Chlamydomonas reinhardtii CHLRE_09g396650v5 (Phosphate acetyltransferase)

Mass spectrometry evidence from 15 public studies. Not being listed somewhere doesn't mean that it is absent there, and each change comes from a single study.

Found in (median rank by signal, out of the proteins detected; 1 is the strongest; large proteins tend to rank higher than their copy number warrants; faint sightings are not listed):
- cultured cells — rank 760 of 2600 (12 studies, middle half 630 to 840)

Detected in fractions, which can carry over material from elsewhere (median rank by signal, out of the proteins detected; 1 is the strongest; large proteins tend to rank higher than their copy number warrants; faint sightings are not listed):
- cultured cells, thylakoids — rank 590 of 2200 (1 study)
- cultured cells, membranes — rank 530 of 1800 (1 study)

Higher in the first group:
- very low CO2 (24 h) vs high CO2, in wild type [Chlamydomonas reinhardtii CC-4349 cells grown photoautotrophically]: 1.6-fold (n=6)

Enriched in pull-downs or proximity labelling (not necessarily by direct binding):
- uL5c-HA pull-down vs untagged control, both at 25 °C [anti-HA pull-downs of plastid ribosomes (uL5c-HA) from Chlamydomonas reinhardtii CC-1690 cells vs anti-HA pull-downs from Chlamydomonas reinhardtii CC-1690 cells without HA-tagged protein]: 9.1-fold (n=3)